ESAT-6-like protein EsxN (esxN) in Mycobacterium tuberculosis [P9WNJ3]

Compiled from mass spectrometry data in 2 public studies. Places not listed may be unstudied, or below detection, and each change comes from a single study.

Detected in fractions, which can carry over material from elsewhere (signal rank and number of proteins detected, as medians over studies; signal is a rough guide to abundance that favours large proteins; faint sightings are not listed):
cultured cells, culture medium	rank 13 of 730 (1 study)

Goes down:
zinc-limited vs zinc-replete medium — Mycobacterium tuberculosis H37Rv cultures in Sauton's medium — 11-fold (n=3)
acid stress pH 4.5 vs pH 6.5 — culture filtrate of Mycobacterium tuberculosis clinical isolate S169 cultures — 12-fold (n=3)